Gallus gallus WAPL (WAPL domain-containing protein) [A0A8V0Y6K3]

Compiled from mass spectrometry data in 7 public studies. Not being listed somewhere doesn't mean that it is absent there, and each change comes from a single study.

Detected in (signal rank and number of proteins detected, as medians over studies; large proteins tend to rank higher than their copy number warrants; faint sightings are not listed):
  bursa of Fabricius (Gallus gallus with Reticuloendotheliosis virus) [#370 of 5600 (1 study)]
  DT40 cells [#1400 of 5100 (2 studies, 1200 to 1600)]
  chondrogenic micromass culture [#2500 of 5900 (1 study)]
  midbrain [#2500 of 5800 (1 study)]

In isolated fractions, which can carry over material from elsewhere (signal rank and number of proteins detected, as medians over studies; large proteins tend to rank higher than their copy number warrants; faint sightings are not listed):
  DT40 cells, chromatin [#99 of 4200 (1 study)]

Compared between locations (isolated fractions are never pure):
  migrasomes (collagen) vs cell body [Gallus gallus embryo cells]: 2.7-fold lower (n=3)
  migrasomes (trypsin) vs cell body [Gallus gallus embryo cells]: 2.5-fold lower (n=2)

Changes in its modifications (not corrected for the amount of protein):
  S77 phosphorylation (A0A3Q2U7Y6): 4 h incubation at 37.8 °C vs diapause [chicken embryos (blastoderm)]: 1.5-fold higher (n=3)